**Aedes aegypti Loquacious (5570958)**

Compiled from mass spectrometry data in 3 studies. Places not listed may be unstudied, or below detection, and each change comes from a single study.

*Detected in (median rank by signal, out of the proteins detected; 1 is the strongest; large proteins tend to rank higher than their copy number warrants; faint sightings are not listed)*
- Aag-2 cells — no. 750 of 1400 (1 study)
- midgut — no. 1100 of 2900 (1 study)
- larva — no. 590 of 860 (1 study)